**Homo sapiens APLP2 (Amyloid beta precursor like protein 2) (entries 1 to 269 of 807)**

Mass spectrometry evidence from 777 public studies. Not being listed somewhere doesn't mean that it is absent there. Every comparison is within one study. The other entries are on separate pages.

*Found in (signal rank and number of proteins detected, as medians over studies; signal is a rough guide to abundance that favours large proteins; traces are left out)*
* vitreous humor | rank 53 of 600 (4 studies, 30 to 150)
* aqueous humor | rank 59 of 700 (7 studies, 35 to 120)
* 3D intestinal model | rank 130 of 1100 (1 study)
* COR-L24 cells | rank 460 of 8500 (1 study)
* LM2 cells | rank 450 of 7400 (1 study)
* 3D intestinal model (Homo sapiens with Entamoeba histolytica) | rank 200 of 1200 (1 study)
* endothelial cells | rank 390 of 4300 (1 study)
* Ewing sarcoma cells | rank 510 of 7300 (1 study)
* induced hepatocytes | rank 490 of 5900 (1 study)
* cerebrospinal fluid | rank 190 of 740 (30 studies, middle half 130 to 220)
* pancreatic cancer cell lines | rank 480 of 3500 (1 study)
* valve interstitial cells | rank 710 of 7600 (1 study)
* semen | rank 370 of 1300 (2 studies, 150 to 600)
* seminal plasma | rank 250 of 460 (2 studies, 84 to 410)
* EBC-1 cells | rank 820 of 5000 (2 studies, 670 to 970)
* BT40 cells | rank 860 of 4600 (1 study)
* lung microvascular endothelial cells | rank 870 of 4600 (1 study)
* renal proximal tubular epithelial cells | rank 1100 of 7500 (1 study)
* hippocampal graft (Homo sapiens with Mus musculus) | rank 1100 of 7600 (1 study)
* kidney endothelial cells | rank 1200 of 8500 (1 study)
* TEX cells | rank 1100 of 6800 (1 study)
* lung endothelial cells | rank 1200 of 8500 (1 study)
* Caco-2 cells | rank 960 of 4900 (6 studies, 680 to 2200)
* SU.86.86 cells | rank 1200 of 7900 (1 study)
* renal proximal tubular epithelial cells (Homo sapiens with BK polyomavirus) | rank 1200 of 7500 (1 study)
* blood platelets | rank 870 of 3700 (2 studies, 620 to 1100)
* internal thoracic artery endothelial cells | rank 790 of 3000 (1 study)
* MRC-5 cells | rank 1200 of 5900 (1 study)
* Tig120 fibroblasts | rank 890 of 3500 (1 study)
* MKN45 cells | rank 770 of 2400 (1 study)
* ECRF24 cells | rank 900 of 3300 (1 study)
* cardiac endothelial cells | rank 1500 of 8400 (1 study)
* DKFZ-BT40 cells | rank 1200 of 5600 (1 study)
* blood outgrowth endothelial cells | rank 1500 of 8300 (1 study)
* dermal microvascular endothelial cells | rank 1300 of 6500 (1 study)
* MFM223 and MDA-MB-231 cells | rank 1400 of 6900 (1 study)
* dermal lymphatic endothelial cells | rank 1200 of 4600 (1 study)
* ABC-1 cells | rank 990 of 3300 (1 study)
* endothelial colony forming cells | rank 1600 of 8300 (1 study)
* KBM-7 cells | rank 1500 of 7500 (1 study)
* iPSC-derived cortical neurons | rank 1200 of 4600 (1 study)
* pericytes (Homo sapiens with Severe acute respiratory syndrome coronavirus 2) | rank 1500 of 6500 (1 study)
* MRC-5 cells (Homo sapiens with Simian adenovirus Y25 with Severe acute respiratory syndrome coronavirus 2) | rank 1400 of 5900 (1 study)
* Hs 766T cells | rank 950 of 2700 (1 study)
* brain endothelial cells | rank 1700 of 8500 (1 study)
* Caco-2 cells (Homo sapiens with Severe acute respiratory syndrome coronavirus 2) | rank 1300 of 5100 (4 studies, 800 to 2400)
* pelvis bone marrow | rank 1400 of 5500 (1 study)
* BT-549 cells | rank 1400 of 5900 (4 studies, 730 to 2000)
* PEO1 cells | rank 1500 of 6300 (1 study)
* N/TERT-1 keratinocytes | rank 1500 of 6900 (1 study)
* osteoblasts | rank 1600 of 7100 (1 study)
* astrocytes (Homo sapiens with Human immunodeficiency virus 1 with Severe acute respiratory syndrome coronavirus 2) | rank 1400 of 5600 (1 study)
* liver endothelial cells | rank 1800 of 8400 (1 study)
* BxPC-3 cells | rank 1100 of 3300 (3 studies, 1100 to 1200)
* OCI-Ly1 cells | rank 1700 of 7900 (1 study)
* pericytes (Homo sapiens with Human immunodeficiency virus 1 with Severe acute respiratory syndrome coronavirus 2) | rank 1600 of 6500 (1 study)
* ovarian clear cell carcinoma cells | rank 1600 of 6100 (1 study)
* iPSC-derived neural cells | rank 1800 of 8300 (1 study)
* HUVEC | rank 1600 of 6500 (5 studies, 1100 to 2900)
* gastric cancer cell lines | rank 1800 of 7500 (1 study)
* urine | rank 800 of 1500 (9 studies, middle half 570 to 890)
* JJN-3 cells | rank 1900 of 8400 (1 study)
* aortic endothelial cells | rank 1600 of 6100 (2 studies, 1400 to 1800)
* SNU-C5 cells (Homo sapiens with Escherichia coli) | rank 2000 of 9100 (1 study)
* HCCLM3 cells | rank 1600 of 5800 (1 study)
* coronary artery endothelial cells | rank 1300 of 3900 (2 studies, 470 to 2200)
* hepatic stellate cells | rank 1700 of 6400 (1 study)
* astrocytes (Homo sapiens with Severe acute respiratory syndrome coronavirus 2) | rank 1600 of 5600 (1 study)
* urothelial cells (Homo sapiens with BK polyomavirus) | rank 1800 of 7500 (1 study)
* Huh7 cells (Homo sapiens with SARS coronavirus) | rank 1700 of 6500 (1 study)
* AsPC-1 cells | rank 1400 of 4000 (3 studies, 1100 to 1400)
* Capan-2 cells | rank 1100 of 2400 (3 studies, 740 to 1400)
* SNU-C5 cells | rank 1900 of 8000 (1 study)
* NCI-H1568 cells | rank 1800 of 7200 (1 study)
* liver sinusoidal endothelial cells | rank 1800 of 6800 (1 study)
* ME-1 cells | rank 1700 of 5800 (1 study)
* urothelial cells | rank 1900 of 7500 (1 study)
* Panc 10.05 cells | rank 1600 of 5500 (1 study)
* HPAC cells | rank 1500 of 4300 (2 studies, 1300 to 1700)
* HK-2 cells (Homo sapiens with Severe acute respiratory syndrome coronavirus 2) | rank 1500 of 4300 (1 study)
* intestinal epithelial cell monolayers | rank 1700 of 5500 (1 study)
* NCI-H660 cells | rank 2200 of 9500 (1 study)
* VL-17A cells | rank 1800 of 6100 (1 study)
* retinal pigment epithelium | rank 1900 of 7100 (1 study)
* HPAF-II cells | rank 1400 of 3800 (2 studies, 1400 to 1500)
* intestinal organoid monolayers (Homo sapiens with microbial community) | rank 1800 of 6300 (1 study)
* NB4 cells | rank 1600 of 4900 (2 studies, 580 to 2600)
* embryoid bodies | rank 2000 of 7200 (1 study)
* bronchial epithelial cells (Homo sapiens with Severe acute respiratory syndrome coronavirus 2) | rank 1700 of 5400 (1 study)
* Flp-In 293 cells | rank 2000 of 7700 (1 study)
* CFPAC-1 cells | rank 1100 of 2200 (2 studies, 1000 to 1200)
* platelets | rank 1400 of 3500 (4 studies, 850 to 2400)
* HFFF2 cells (Homo sapiens with Human betaherpesvirus 5) | rank 1900 of 6800 (1 study)
* THP-1 macrophages | rank 1700 of 4900 (7 studies, 1100 to 3300)
* ARPE-19 cells | rank 1900 of 6600 (2 studies, 1100 to 2700)
* cancer cell lines | rank 2000 of 6900 (2 studies, 1800 to 2100)
* iPSC-derived astrocytes (Homo sapiens with JC polyomavirus) | rank 2100 of 7600 (1 study)
* hepatocyte spheroids | rank 1300 of 3100 (1 study)
* SK-OV-3 cells | rank 1600 of 4400 (4 studies, 1300 to 3300)
* TT cells | rank 2200 of 8100 (1 study)
* hESC-derived organoids | rank 2100 of 7200 (1 study)
* MDA-MB-231 cells | rank 1700 of 4700 (30 studies, middle half 1400 to 2100)
* KM12L4a cells | rank 1800 of 5600 (1 study)
* iPSC-derived myoblasts | rank 1900 of 5700 (1 study)
* BT-20 cells | rank 2200 of 8100 (1 study)
* hTERT RPE-1 cells | rank 2200 of 7800 (2 studies, 2000 to 2400)
* MM6 cells | rank 1900 of 5900 (1 study)
* OCI-AML5 cells | rank 1900 of 5900 (1 study)
* OE33 cells | rank 1700 of 4600 (2 studies, 1100 to 2300)
* bronchial epithelial cells | rank 1900 of 5500 (1 study)
* astrocytes | rank 1700 of 4800 (2 studies, 1700 to 1800)
* prostate cancer cells | rank 2100 of 7100 (3 studies, 580 to 4000)
* trophoblast stem cells | rank 1800 of 5200 (2 studies, 1100 to 2600)
* amniotic fluid | rank 1100 of 1700 (2 studies)
* NCI-H929 cells | rank 2400 of 8500 (1 study)
* bronchial epithelial cells (Homo sapiens with Severe acute respiratory syndrome-related coronavirus) | rank 1900 of 5400 (1 study)
* NB1 cells | rank 2300 of 8300 (2 studies, 1300 to 3300)
* induced neurons | rank 2200 of 7600 (3 studies, 1800 to 4000)
* perirhinal cortex | rank 1800 of 4900 (1 study)
* A549-ACE2 cells (Homo sapiens with Severe acute respiratory syndrome-related coronavirus) | rank 1900 of 5700 (1 study)
* RMG-1 cells | rank 1300 of 2500 (1 study)
* Huh-7 Lunet cells | rank 1400 of 2700 (1 study)
* monocyte-derived macrophages | rank 2000 of 5800 (4 studies, 1200 to 3800)
* dermal fibroblasts | rank 1900 of 5400 (8 studies, middle half 1300 to 2400)
* Calu-3 cells | rank 2300 of 7400 (2 studies, 1300 to 3200)
* occipital artery | rank 1700 of 4200 (1 study)
* induced pluripotent stem cells | rank 2300 of 7700 (15 studies, middle half 1800 to 2700)
* KM12SM cells | rank 2200 of 6700 (1 study)
* pericytes | rank 2100 of 6500 (1 study)
* temporal artery | rank 1700 of 4200 (1 study)
* BE(2)-C cells | rank 2300 of 7400 (1 study)
* OV231 cells | rank 2300 of 7200 (1 study)
* iPSC-derived cardiomyocytes | rank 2200 of 6200 (5 studies, 1700 to 3900)
* PANC-1 cells | rank 2300 of 7200 (4 studies, 1400 to 3300)
* U251 cells | rank 2000 of 5400 (3 studies, 1400 to 2200)
* EA.hy926 cells | rank 2500 of 7900 (2 studies, 1400 to 3500)
* enteroids | rank 2200 of 6300 (1 study)
* 3D bone model | rank 1600 of 3300 (1 study)
* prefrontal cortex | rank 2600 of 8500 (1 study)
* fibroblasts (Homo sapiens with Human betaherpesvirus 5) | rank 2300 of 6900 (1 study)
* KYSE-270 cells | rank 2600 of 8300 (1 study)
* MIA PaCa-2 cells | rank 2200 of 6100 (8 studies, middle half 2000 to 2400)
* brain microvascular endothelial cells | rank 2000 of 4900 (5 studies, 1900 to 2300)
* cultured cancer cells | rank 2600 of 8300 (1 study)
* proximal tubular epithelial cells | rank 2300 of 6400 (1 study)
* iPSC-derived neurons | rank 2400 of 6900 (3 studies, 1700 to 4400)
* Huh7 cells | rank 2400 of 7200 (11 studies, middle half 1900 to 2600)
* choroid plexus organoids | rank 2300 of 6300 (1 study)
* Calu-3 cells (Homo sapiens with Severe acute respiratory syndrome coronavirus 2) | rank 2500 of 7400 (4 studies, 2400 to 3300)
* Ishikawa cells | rank 2400 of 6800 (1 study)
* Caki-2 cells | rank 1700 of 3300 (1 study)
* skull bone marrow | rank 1900 of 4300 (1 study)
* SW480 and SW620 cells | rank 1800 of 3700 (1 study)
* low-grade serous ovarian carcinoma cell lines | rank 2200 of 5500 (1 study)
* midbrain organoids | rank 2300 of 6300 (1 study)
* H441 cells | rank 2600 of 7600 (3 studies, 1100 to 3600)
* Mono-Mac-6 cells | rank 2300 of 6000 (1 study)
* SUIT-2 cells | rank 1500 of 2500 (1 study)
* GP2d cells | rank 2300 of 6200 (1 study)
* T47D cells | rank 2300 of 5900 (3 studies, 1400 to 3800)
* LS180 cells | rank 3100 of 11000 (1 study)
* Flp-In T-REx 293 cells | rank 2700 of 8300 (1 study)
* KM12 cells | rank 2200 of 5500 (2 studies, 1900 to 2600)
* ACHN cells | rank 1800 of 3400 (1 study)
* hematopoietic stem cells | rank 1800 of 3500 (1 study)
* T24 cells | rank 2700 of 7700 (2 studies, 2500 to 2900)
* iPSC-derived astrocytes | rank 2500 of 6800 (4 studies, 1900 to 3300)
* cerebellum | rank 1800 of 3300 (2 studies, 1600 to 1900)
* Caki-1 cells | rank 1800 of 3400 (1 study)
* SIG-M5 cells | rank 2400 of 5800 (1 study)
* A549-ACE2 cells (Homo sapiens with Severe acute respiratory syndrome coronavirus 2) | rank 2300 of 5700 (1 study)
* A549-hACE2 cells | rank 2600 of 6700 (1 study)
* iPS cells | rank 2100 of 4300 (3 studies, 1900 to 3100)
* foreskin fibroblasts | rank 2200 of 5100 (2 studies, 1600 to 2900)
* naive pluripotent stem cells | rank 2000 of 4300 (1 study)
* THP-1 cells | rank 2400 of 6100 (9 studies, middle half 2300 to 3200)
* embryonic stem cells | rank 2600 of 6900 (5 studies, 1700 to 3500)
* HaCaT cells (Homo sapiens with Human alphaherpesvirus 1) | rank 2400 of 5800 (1 study)
* keratinocytes | rank 2200 of 4900 (1 study)
* H1975 cells | rank 1700 of 3000 (1 study)
* IMR-90 cells | rank 2700 of 7500 (1 study)
* HepG2 cells | rank 2600 of 7000 (16 studies, middle half 1800 to 3100)
* VCaP cells | rank 2500 of 6300 (2 studies, 2300 to 2700)
* Purkinje cells | rank 1800 of 3400 (1 study)
* 1321N1 cells | rank 3300 of 11000 (1 study)
* C3A cells | rank 1900 of 3400 (1 study)
* OCI-AML2 cells | rank 2100 of 4400 (2 studies, 1100 to 3100)
* germinal vesicle oocytes | rank 2500 of 6000 (1 study)
* bile duct | rank 2200 of 4600 (1 study)
* OKF6/TERT1 cells | rank 2100 of 4100 (1 study)
* HFFF2 cells | rank 2600 of 6700 (1 study)
* CuFi-5 cells | rank 1900 of 3700 (1 study)
* synovial membrane | rank 2700 of 7000 (1 study)
* iPSC-derived cardiomyocyte differentiation culture | rank 2100 of 4400 (1 study)
* U-87 MG cells | rank 2300 of 5200 (2 studies, 810 to 3800)
* H226 cells | rank 1800 of 3100 (1 study)
* SW1990 cells | rank 2700 of 7000 (1 study)
* SKM-1 cells | rank 2500 of 6000 (1 study)
* placenta barrier model | rank 2700 of 7000 (1 study)
* iPSC-derived retinal pigment epithelium | rank 2800 of 7600 (1 study)
* head and neck squamous cell carcinoma tumor | rank 3100 of 9200 (1 study)
* SK-N-BE(2) cells (Homo sapiens with Human alphaherpesvirus 3) | rank 2500 of 5600 (1 study)
* ACH-3P cells | rank 1700 of 2600 (1 study)
* PC-3 cells | rank 2500 of 5800 (10 studies, middle half 1600 to 2600)
* HT-29 cells | rank 3200 of 9100 (3 studies, 1600 to 3800)
* MCF7 and T47D cells | rank 2800 of 7400 (1 study)
* HFFF-TERT fibroblasts (Homo sapiens with human cytomegalovirus) | rank 2500 of 5800 (1 study)
* HGEK-16 gingival keratinocytes (Homo sapiens with Aggregatibacter aphrophilus with Aggregatibacter actinomycetemcomitans) | rank 1900 of 3300 (1 study)
* iPSC-derived dopaminergic neurons | rank 3100 of 8800 (1 study)
* pancreatic stellate cells | rank 2200 of 4200 (1 study)
* A549-hACE2 cells (Homo sapiens with Severe acute respiratory syndrome coronavirus 2) | rank 2700 of 6700 (1 study)
* cardiac fibroblasts | rank 2100 of 3900 (1 study)
* NCI-H2030 cells | rank 2500 of 5600 (2 studies, 2400 to 2600)
* 293T cells | rank 2400 of 5400 (2 studies, 570 to 4300)
* 1BR3-hTERT cells | rank 2900 of 7400 (1 study)
* coronary artery smooth muscle cells | rank 2000 of 3600 (2 studies, 1500 to 2600)
* prostate tumor orthograft (Homo sapiens with Mus musculus) | rank 1800 of 3000 (1 study)
* trophectoderm-like cells | rank 3200 of 8600 (1 study)
* HPDE cells | rank 1700 of 2500 (1 study)
* MUTZ-3 cells | rank 2200 of 4200 (1 study)
* hepatocyte-like cells | rank 1900 of 3300 (1 study)
* iPSC-derived neuronal cells | rank 3000 of 7600 (1 study)
* cardiac organoids | rank 2800 of 6600 (1 study)
* KG-1a cells | rank 2700 of 6000 (1 study)
* SK-N-SH cells (Homo sapiens with Severe acute respiratory syndrome coronavirus 2) | rank 2300 of 4600 (1 study)
* U-937 cells | rank 2600 of 5800 (3 studies, 1500 to 3400)
* MOLM-13 cells | rank 2600 of 5800 (3 studies, 2600 to 3900)
* OECM-1 cells | rank 2800 of 6700 (1 study)
* HCT-15 cells | rank 2700 of 5900 (2 studies, 2500 to 2800)
* organotypic epidermis | rank 2800 of 6700 (1 study)
* SU-DIPGXIII cells | rank 1800 of 2600 (1 study)
* skin fibroblasts | rank 2200 of 3800 (6 studies, 1600 to 2900)
* HFF-1 cells (Homo sapiens with Human betaherpesvirus 5) | rank 2500 of 5100 (1 study)
* cortical organoids | rank 2500 of 4900 (3 studies, 1500 to 2800)
* HaCaT cells | rank 3200 of 8400 (3 studies, 1400 to 4500)
* KARPAS-45 cells | rank 2000 of 3400 (1 study)
* brainstem organoids | rank 1900 of 3000 (1 study)
* HFF-1 cells | rank 3000 of 7200 (2 studies, 2600 to 3400)
* RC-K8 cells | rank 3100 of 7800 (1 study)
* SET-2 cells | rank 2700 of 5900 (1 study)
* fibroblasts | rank 2900 of 6800 (5 studies, 1500 to 3300)
* ovarian tumor | rank 3400 of 8900 (1 study)
* GAMG cells | rank 3000 of 7000 (2 studies, 2800 to 3100)
* cerebral organoids | rank 2900 of 6800 (5 studies, 1300 to 4600)
* pancreatic duct-like organoids | rank 2600 of 5200 (2 studies, 2000 to 3200)
* OVCAR-3 cells | rank 3300 of 8700 (2 studies, 2500 to 4100)
* umbilical vein endothelial cells | rank 2700 of 5900 (3 studies, 2000 to 2900)
* luminal progenitor cells | rank 2700 of 5800 (1 study)
* KM12C cells | rank 2900 of 6800 (1 study)
* MDA-MB-468 cells | rank 3400 of 8800 (2 studies, 2300 to 4400)
* HFFF-TERT fibroblasts (Homo sapiens with Human betaherpesvirus 5) | rank 3000 of 7000 (2 studies, 1800 to 4300)
* iPSC-derived endothelial cells | rank 3000 of 6700 (1 study)
* stem cell-derived islets | rank 2500 of 4700 (1 study)
* cerebral cortex | rank 2700 of 5500 (4 studies, 2300 to 3700)
* lung | rank 3400 of 8800 (3 studies, 2600 to 3800)
* GSC456 glioblastoma stem cells | rank 3000 of 7000 (1 study)
* mesenchymal stem cells | rank 2900 of 6300 (1 study)
* SKOV3-IP1 cells | rank 2900 of 6300 (1 study)
* H460 cells | rank 2000 of 3000 (1 study)
* bronchoalveolar lavage fluid | rank 2500 of 4600 (1 study)
* hepatic progenitor cells | rank 2100 of 3400 (1 study)
* vertebra bone marrow | rank 2700 of 5400 (1 study)
* bone marrow mesenchymal stem cells | rank 2400 of 4400 (2 studies, 1000 to 3800)
* metastatic pancreatic ductal adenocarcinoma tumor | rank 3100 of 7000 (1 study)
* neuroblastoma cells | rank 2300 of 3800 (1 study)
* hippocampus | rank 2700 of 5300 (1 study)
* NT2-D1 cells | rank 2600 of 4800 (1 study)
* CA1 region of hippocampus | rank 2700 of 5300 (1 study)
* H4 cells | rank 2700 of 5100 (1 study)